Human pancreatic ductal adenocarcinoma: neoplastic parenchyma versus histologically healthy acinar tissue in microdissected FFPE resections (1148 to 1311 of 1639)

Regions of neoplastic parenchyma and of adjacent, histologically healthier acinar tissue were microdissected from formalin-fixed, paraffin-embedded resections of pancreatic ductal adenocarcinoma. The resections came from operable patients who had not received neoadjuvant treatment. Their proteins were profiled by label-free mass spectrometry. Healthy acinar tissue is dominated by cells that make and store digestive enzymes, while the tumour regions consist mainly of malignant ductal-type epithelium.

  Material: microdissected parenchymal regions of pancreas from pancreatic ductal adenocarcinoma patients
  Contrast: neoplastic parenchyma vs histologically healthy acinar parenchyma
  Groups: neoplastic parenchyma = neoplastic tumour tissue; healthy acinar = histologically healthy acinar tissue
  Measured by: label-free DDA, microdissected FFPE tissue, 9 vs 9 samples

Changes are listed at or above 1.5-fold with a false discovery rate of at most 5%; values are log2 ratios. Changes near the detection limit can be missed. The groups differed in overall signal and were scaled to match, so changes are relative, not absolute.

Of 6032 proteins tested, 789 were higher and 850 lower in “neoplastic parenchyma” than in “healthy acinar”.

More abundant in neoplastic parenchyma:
DNM2 (Dynamin-2) [P50570]: +1.0, 9/9 agree, q=0.0001; MYO1A (Unconventional myosin-Ia) [Q9UBC5]: +1.0, 9/9 agree, q=0.009; ERO1A (ERO1-like protein alpha) [Q96HE7]: +1.0, 9/9 agree, q=0.002; RRP9 (U3 small nucleolar RNA-interacting protein 2) [O43818]: +1.0, 8/9 agree, q=0.05; NOC4L (Nucleolar complex protein 4 homolog) [Q9BVI4]: +1.0, 8/8 agree, q=0.03; TRIP12 (E3 ubiquitin-protein ligase TRIP12) [Q14669]: +1.0, 9/9 agree, q=0.002; PNP (Purine nucleoside phosphorylase) [P00491]: +1.0, 8/9 agree, q=0.005; MAOB (Amine oxidase [flavin-containing] B) [P27338]: +0.9, 8/9 agree, q=0.03; SCEL (Sciellin) [O95171]: +0.9, 9/9 agree, q=0.009; SDF4 (45 kDa calcium-binding protein) [Q9BRK5]: +0.9, 9/9 agree, q=0.003; ARFIP1 (Arfaptin-1) [P53367]: +0.9, 9/9 agree, q=0.0002; NNMT (Nicotinamide N-methyltransferase) [P40261]: +0.9, 8/9 agree, q=0.009; CYP51A1 (Lanosterol 14-alpha demethylase) [Q16850]: +0.9, 9/9 agree, q=0.02; PPM1G (Protein phosphatase 1G) [O15355]: +0.9, 9/9 agree, q=0.005; SF3B4 (Splicing factor 3B subunit 4) [Q15427]: +0.9, 8/9 agree, q=0.02; CHST14 (Carbohydrate sulfotransferase 14) [Q8NCH0]: +0.9, 9/9 agree, q=0.03; FGG (Fibrinogen gamma chain) [P02679]: +0.9, 8/9 agree, q=0.02; DEK (Protein DEK) [P35659]: +0.9, 9/9 agree, q=0.004; RELCH (RAB11-binding protein RELCH) [Q9P260]: +0.9, 8/9 agree, q=0.02; BCAR1 (Breast cancer anti-estrogen resistance protein 1) [P56945]: +0.9, 9/9 agree, q=0.01; CREB1 (Cyclic AMP-responsive element-binding protein 1) [P16220]: +0.9, 8/9 agree, q=0.03; SLC44A1 (Choline transporter-like protein 1) [Q8WWI5]: +0.9, 9/9 agree, q=0.01; CASP1 (Caspase-1) [P29466]: +0.9, 8/9 agree, q=0.05; STK39 (STE20/SPS1-related proline-alanine-rich protein kinase) [Q9UEW8]: +0.9, 8/9 agree, q=0.02; QSOX1 (Sulfhydryl oxidase 1) [O00391]: +0.9, 9/9 agree, q=0.003.
ANO10 (Anoctamin-10) [Q9NW15]: +0.9, 8/9 agree, q=0.04; TRIOBP (TRIO and F-actin-binding protein) [Q9H2D6]: +0.9, 7/9 agree, q=0.03; MRPL47 (Large ribosomal subunit protein uL29m) [Q9HD33]: +0.9, 8/9 agree, q=0.03; LUC7L3 (Luc7-like protein 3) [O95232]: +0.9, 9/9 agree, q=0.003; MVP (Major vault protein) [Q14764]: +0.9, 9/9 agree, q=0.0003; C1S (Complement C1s subcomponent) [P09871]: +0.9, 8/9 agree, q=0.01; PTGES3 (Prostaglandin E synthase 3) [Q15185]: +0.9, 8/9 agree, q=0.008; GMDS (GDP-mannose 4,6 dehydratase) [O60547]: +0.9, 9/9 agree, q=0.004; RAB6A (Ras-related protein Rab-6A) [P20340]: +0.9, 9/9 agree, q=0.0002; RTF1 (RNA polymerase-associated protein RTF1 homolog) [Q92541]: +0.9, 9/9 agree, q=0.03; GOLPH3 (Golgi phosphoprotein 3) [Q9H4A6]: +0.9, 9/9 agree, q=0.006; NMI (N-myc-interactor) [Q13287]: +0.9, 9/9 agree, q=0.009; ZC3H18 (Zinc finger CCCH domain-containing protein 18) [Q86VM9]: +0.9, 8/9 agree, q=0.02; CIB1 (Calcium and integrin-binding protein 1) [Q99828]: +0.9, 7/9 agree, q=0.02; PPP3CA (Protein phosphatase 3 catalytic subunit alpha) [Q08209]: +0.9, 7/9 agree, q=0.01; SNX4 (Sorting nexin-4) [O95219]: +0.9, 8/9 agree, q=0.03; UACA (Uveal autoantigen with coiled-coil domains and ankyrin repeats) [Q9BZF9]: +0.9, 9/9 agree, q=0.02; DSG2 (Desmoglein-2) [Q14126]: +0.9, 9/9 agree, q=0.005; TRADD (Tumor necrosis factor receptor type 1-associated DEATH domain protein) [Q15628]: +0.9, 9/9 agree, q=0.005; ARHGEF5 (Rho guanine nucleotide exchange factor 5) [Q12774]: +0.9, 9/9 agree, q=0.01; RBM28 (RNA-binding protein 28) [Q9NW13]: +0.9, 9/9 agree, q=0.01; PPP1R11 (E3 ubiquitin-protein ligase PPP1R11) [O60927]: +0.9, 8/9 agree, q=0.04; C2CD5 (C2 domain-containing protein 5) [Q86YS7]: +0.9, 9/9 agree, q=0.02; PPP1R12A (Protein phosphatase 1 regulatory subunit 12A) [O14974]: +0.9, 8/9 agree, q=0.04; NDRG1 (Protein NDRG1) [Q92597]: +0.9, 7/9 agree, q=0.03.
CORO1B (Coronin-1B) [Q9BR76]: +0.9, 9/9 agree, q=0.001; CSK (Tyrosine-protein kinase CSK) [P41240]: +0.9, 7/9 agree, q=0.03; RAB27B (Ras-related protein Rab-27B) [O00194]: +0.9, 8/9 agree, q=0.05; IL18 (Interleukin-18) [Q14116]: +0.9, 7/7 agree, q=0.04; RAB24 (Ras-related protein Rab-24) [Q969Q5]: +0.9, 9/9 agree, q=0.03; CAPNS1 (Calpain small subunit 1) [P04632]: +0.9, 8/9 agree, q=0.01; HSPA1B (Heat shock 70 kDa protein 1B) [P0DMV9]: +0.9, 9/9 agree, q=0.0009; HDAC1 (Histone deacetylase 1) [Q13547]: +0.9, 9/9 agree, q=0.004; JUP (Junction plakoglobin) [P14923]: +0.9, 9/9 agree, q=0.001; MPST (3-mercaptopyruvate sulfurtransferase) [P25325]: +0.9, 9/9 agree, q=0.0006; PLS3 (Plastin-3) [P13797]: +0.9, 9/9 agree, q=0.002; TES (Testin) [Q9UGI8]: +0.9, 9/9 agree, q=0.0009; CAPN2 (Calpain-2 catalytic subunit) [P17655]: +0.9, 8/9 agree, q=0.006; PPA1 (Inorganic pyrophosphatase) [Q15181]: +0.9, 9/9 agree, q=0.0002; VDAC1 (Non-selective voltage-gated ion channel VDAC1) [P21796]: +0.9, 9/9 agree, q=0.0004; SAFB2 (Scaffold attachment factor B2) [Q14151]: +0.9, 9/9 agree, q=0.05; CTSC (Dipeptidyl peptidase 1) [P53634]: +0.9, 8/9 agree, q=0.01; PFKFB2 (6-phosphofructo-2-kinase/fructose-2,6-bisphosphatase 2) [O60825]: +0.9, 8/9 agree, q=0.05; DSP (Desmoplakin) [P15924]: +0.9, 8/9 agree, q=0.008; NDUFA4 (Cytochrome c oxidase subunit NDUFA4) [O00483]: +0.9, 8/9 agree, q=0.05; ANXA11 (Annexin A11) [P50995]: +0.8, 9/9 agree, q=4e-05; RAB11B (Ras-related protein Rab-11B) [Q15907]: +0.8, 9/9 agree, q=8e-05; EPHX4 (Epoxide hydrolase 4) [Q8IUS5]: +0.8, 9/9 agree, q=0.05; IDI1 (Isopentenyl-diphosphate Delta-isomerase 1) [Q13907]: +0.8, 9/9 agree, q=0.02; RAB32 (Ras-related protein Rab-32) [Q13637]: +0.8, 9/9 agree, q=0.03.
CSTB (Cystatin-B) [P04080]: +0.8, 9/9 agree, q=0.009; PTBP3 (Polypyrimidine tract-binding protein 3) [O95758]: +0.8, 9/9 agree, q=0.003; JCHAIN (Immunoglobulin J chain) [P01591]: +0.8, 9/9 agree, q=0.02; ACIN1 (Apoptotic chromatin condensation inducer in the nucleus) [Q9UKV3]: +0.8, 9/9 agree, q=0.003; H6PD (GDH/6PGL endoplasmic bifunctional protein) [O95479]: +0.8, 9/9 agree, q=0.004; FLNB (Filamin-B) [O75369]: +0.8, 8/9 agree, q=0.005; RMDN1 (Regulator of microtubule dynamics protein 1) [Q96DB5]: +0.8, 8/9 agree, q=0.03.

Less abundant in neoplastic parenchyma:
RPS28 (Small ribosomal subunit protein eS28) [P62857]: -1.0, 9/9 agree, q=0.0003; RPL30 (Large ribosomal subunit protein eL30) [P62888]: -1.0, 9/9 agree, q=0.0006; UBE2N (Ubiquitin-conjugating enzyme E2 N) [P61088]: -1.0, 9/9 agree, q=0.002; RPS3 (Small ribosomal subunit protein uS3) [P23396]: -1.0, 9/9 agree, q=2e-06; SYNJ2 (Synaptojanin-2) [O15056]: -1.0, 9/9 agree, q=0.04; RPL15 (Large ribosomal subunit protein eL15) [P61313]: -1.0, 9/9 agree, q=5e-06; POLR2A (DNA-directed RNA polymerase II subunit RPB1) [P24928]: -1.0, 8/9 agree, q=0.01; PDXP (Chronophin) [Q96GD0]: -1.0, 9/9 agree, q=0.006; RPS27 (Small ribosomal subunit protein eS27) [P42677]: -1.0, 9/9 agree, q=0.0003; FAM162A (Protein FAM162A) [Q96A26]: -1.0, 9/9 agree, q=0.01; NAGK (N-acetyl-D-glucosamine kinase) [Q9UJ70]: -1.0, 9/9 agree, q=0.0002; IPO9 (Importin-9) [Q96P70]: -1.0, 7/9 agree, q=0.03; SPRYD4 (SPRY domain-containing protein 4) [Q8WW59]: -1.0, 8/9 agree, q=0.02; SMAD4 (Mothers against decapentaplegic homolog 4) [Q13485]: -1.0, 7/8 agree, q=0.04; OS9 (Protein OS-9) [Q13438]: -1.0, 8/9 agree, q=0.03; NUTF2 (Nuclear transport factor 2) [P61970]: -1.0, 9/9 agree, q=0.0007; ERP29 (Endoplasmic reticulum resident protein 29) [P30040]: -1.0, 9/9 agree, q=0.0009; MARS1 (Methionine--tRNA ligase, cytoplasmic) [P56192]: -1.0, 9/9 agree, q=0.0007; HSP90B1 (Endoplasmin) [P14625]: -1.0, 9/9 agree, q=7e-05; ITGB2 (Integrin beta-2) [P05107]: -1.0, 9/9 agree, q=0.002; PPIF (Peptidyl-prolyl cis-trans isomerase F, mitochondrial) [P30405]: -1.0, 9/9 agree, q=0.01; EML3 (Echinoderm microtubule-associated protein-like 3) [Q32P44]: -1.0, 9/9 agree, q=0.03; SEC31A (Protein transport protein Sec31A) [O94979]: -1.0, 9/9 agree, q=0.0001; EIF5A (Eukaryotic translation initiation factor 5A-1) [P63241]: -1.0, 9/9 agree, q=0.0007; MON2 (Protein MON2 homolog) [Q7Z3U7]: -1.0, 8/9 agree, q=0.01; EHD4 (EH domain-containing protein 4) [Q9H223]: -1.0, 9/9 agree, q=0.0001; SNX5 (Sorting nexin-5) [Q9Y5X3]: -1.0, 8/9 agree, q=0.006; RIOX1 (Ribosomal oxygenase 1) [Q9H6W3]: -1.0, 8/9 agree, q=0.05; PPAT (Amidophosphoribosyltransferase) [Q06203]: -1.0, 8/9 agree, q=0.04; TMEM109 (Voltage-gated monoatomic cation channel TMEM109) [Q9BVC6]: -1.0, 9/9 agree, q=0.0009.
IGBP1 (Immunoglobulin-binding protein 1) [P78318]: -1.0, 8/9 agree, q=0.004; ARFGAP2 (ADP-ribosylation factor GTPase-activating protein 2) [Q8N6H7]: -1.0, 8/9 agree, q=0.005; TTC38 (Tetratricopeptide repeat protein 38) [Q5R3I4]: -1.0, 7/9 agree, q=0.04; PPP1CA (Serine/threonine-protein phosphatase PP1-alpha catalytic subunit) [P62136]: -1.0, 9/9 agree, q=0.03; RPS11 (Small ribosomal subunit protein uS17) [P62280]: -1.0, 9/9 agree, q=0.003; DAD1 (Dolichyl-diphosphooligosaccharide--protein glycosyltransferase subunit DAD1) [P61803]: -1.0, 9/9 agree, q=0.0001; RPL18A (Large ribosomal subunit protein eL20) [Q02543]: -1.0, 9/9 agree, q=1e-05; EHD3 (EH domain-containing protein 3) [Q9NZN3]: -1.0, 9/9 agree, q=0.0002; PDGFRB (Platelet-derived growth factor receptor beta) [P09619]: -1.0, 9/9 agree, q=0.005; RDH14 (Retinol dehydrogenase 14) [Q9HBH5]: -1.0, 9/9 agree, q=0.002; ARHGAP18 (Rho GTPase-activating protein 18) [Q8N392]: -1.0, 9/9 agree, q=0.004; RPL17 (Large ribosomal subunit protein uL22) [P18621]: -1.0, 9/9 agree, q=0.0003; ARMC1 (Armadillo repeat-containing protein 1) [Q9NVT9]: -1.0, 9/9 agree, q=0.02; CCDC25 (Coiled-coil domain-containing protein 25) [Q86WR0]: -1.0, 9/9 agree, q=0.006; VCP (Transitional endoplasmic reticulum ATPase) [P55072]: -1.0, 9/9 agree, q=0.0004; CCDC90B (Coiled-coil domain-containing protein 90B, mitochondrial) [Q9GZT6]: -1.0, 9/9 agree, q=0.002; CPA3 (Mast cell carboxypeptidase A) [P15088]: -1.0, 9/9 agree, q=0.007; PSIP1 (PC4 and SFRS1-interacting protein) [O75475]: -0.9, 9/9 agree, q=0.0008; VPS39 (Vam6/Vps39-like protein) [Q96JC1]: -0.9, 9/9 agree, q=0.003; DHRS7B (Dehydrogenase/reductase SDR family member 7B) [Q6IAN0]: -0.9, 9/9 agree, q=0.01; NUDT3 (Diphosphoinositol polyphosphate phosphohydrolase 1) [O95989]: -0.9, 8/9 agree, q=0.03; DHX30 (ATP-dependent RNA helicase DHX30) [Q7L2E3]: -0.9, 9/9 agree, q=0.0001; EIF4H (Eukaryotic translation initiation factor 4H) [Q15056]: -0.9, 8/9 agree, q=0.01; COMMD8 (COMM domain-containing protein 8) [Q9NX08]: -0.9, 8/9 agree, q=0.05; HYI (Putative hydroxypyruvate isomerase) [Q5T013]: -0.9, 9/9 agree, q=0.01; GIGYF2 (GRB10-interacting GYF protein 2) [Q6Y7W6]: -0.9, 9/9 agree, q=0.003; GCA (Grancalcin) [P28676]: -0.9, 8/9 agree, q=0.02; ETFDH (Electron transfer flavoprotein-ubiquinone oxidoreductase, mitochondrial) [Q16134]: -0.9, 9/9 agree, q=0.002; LHPP (Phospholysine phosphohistidine inorganic pyrophosphate phosphatase) [Q9H008]: -0.9, 9/9 agree, q=0.002; SLC25A4 (ADP/ATP translocase 1) [P12235]: -0.9, 9/9 agree, q=0.0009.
TBC1D23 (TBC1 domain family member 23) [Q9NUY8]: -0.9, 8/9 agree, q=0.03; UAP1 (UDP-N-acetylhexosamine pyrophosphorylase) [Q16222]: -0.9, 8/9 agree, q=0.02; ACO1 (Cytoplasmic aconitate hydratase) [P21399]: -0.9, 9/9 agree, q=3e-05; ADK (Adenosine kinase) [P55263]: -0.9, 9/9 agree, q=0.0008; PHYHD1 (Phytanoyl-CoA dioxygenase domain-containing protein 1) [Q5SRE7]: -0.9, 8/9 agree, q=0.01; MAIP1 (m-AAA protease-interacting protein 1, mitochondrial) [Q8WWC4]: -0.9, 9/9 agree, q=0.006; RPL22 (Large ribosomal subunit protein eL22) [P35268]: -0.9, 9/9 agree, q=7e-05; MRPL14 (Large ribosomal subunit protein uL14m) [Q6P1L8]: -0.9, 8/9 agree, q=0.04; MYO9B (Unconventional myosin-IXb) [Q13459]: -0.9, 8/9 agree, q=0.05; MTX2 (Metaxin-2) [O75431]: -0.9, 9/9 agree, q=0.007; PTK7 (Inactive tyrosine-protein kinase 7) [Q13308]: -0.9, 8/9 agree, q=0.02; MAGT1 (Dolichyl-diphosphooligosaccharide--protein glycosyltransferase subunit MAGT1) [Q9H0U3]: -0.9, 9/9 agree, q=0.0007; BCKDHA (2-oxoisovalerate dehydrogenase subunit alpha, mitochondrial) [P12694]: -0.9, 8/9 agree, q=0.002; NEDD4L (E3 ubiquitin-protein ligase NEDD4-like) [Q96PU5]: -0.9, 7/8 agree, q=0.05; NID1 (Nidogen-1) [P14543]: -0.9, 8/9 agree, q=0.01; HSPA2 (Heat shock-related 70 kDa protein 2) [P54652]: -0.9, 9/9 agree, q=0.005; AARS1 (Alanine--tRNA ligase, cytoplasmic) [P49588]: -0.9, 9/9 agree, q=0.001; TBC1D10B (TBC1 domain family member 10B) [Q4KMP7]: -0.9, 9/9 agree, q=0.04; C9 (Complement component C9) [P02748]: -0.9, 8/9 agree, q=0.009; VPS45 (Vacuolar protein sorting-associated protein 45) [Q9NRW7]: -0.9, 9/9 agree, q=0.01; GPS1 (COP9 signalosome complex subunit 1) [Q13098]: -0.9, 9/9 agree, q=0.002; EIF2B1 (Translation initiation factor eIF2B subunit alpha) [Q14232]: -0.9, 9/9 agree, q=0.01.